# SAUSA300_1583 – Rrf2 family transcriptional regulator, Staphylococcus aureus [A0A0H2XJ48]

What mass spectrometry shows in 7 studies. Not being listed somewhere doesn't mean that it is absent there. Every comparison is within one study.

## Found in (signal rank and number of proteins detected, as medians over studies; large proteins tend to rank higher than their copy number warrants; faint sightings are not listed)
  cultured cells [no. 570 of 1400 (7 studies, 290 to 620)]

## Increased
  Staphylococcus aureus USA300 Lac (JE2) cells; 6 µM L15 (5 h) vs DMSO: 1.6-fold (n=4)

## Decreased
  Staphylococcus aureus JE2 (MRSA) cultures grown on agar; growth in milk vs growth on BHI: 2-fold (n=5)
  Staphylococcus aureus JE2 (MRSA) cultures grown on agar; growth in milk vs growth on bovine serum: 2.1-fold (n=5)